NR3C1, Glucocorticoid receptor, Sus scrofa

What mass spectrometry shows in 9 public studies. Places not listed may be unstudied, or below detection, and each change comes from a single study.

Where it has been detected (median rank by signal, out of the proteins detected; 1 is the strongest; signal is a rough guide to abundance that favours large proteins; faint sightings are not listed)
* lung [#2300 of 4600 (1 study)]
* right atrium [#2600 of 5200 (1 study)]
* left ventricle [#2700 of 5000 (1 study)]
* pancreas [#3100 of 6500 (2 studies, 2900 to 3300)]
* left atrium [#2900 of 5200 (1 study)]
* right ventricle [#2900 of 5000 (1 study)]
* longissimus dorsi muscle [#3100 of 5100 (1 study)]
* lung [#3400 of 6100 (1 study)]
* pancreatic ductal organoids [#4300 of 8300 (1 study)]
* liver [#3600 of 5600 (1 study)]

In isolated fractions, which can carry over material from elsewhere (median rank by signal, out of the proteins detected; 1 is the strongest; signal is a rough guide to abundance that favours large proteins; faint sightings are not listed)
* breast, decellularized extracellular matrix [#240 of 1300 (1 study)]

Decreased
* longissimus dorsi muscle of large-body Lijiang pigs | 6 months vs 0 months old, large-body Lijiang pigs | 1.7× (n=3)
* longissimus dorsi muscle of small-body Lijiang pigs | 6 months vs 0 months old, small-body Lijiang pigs | 1.9× (n=3)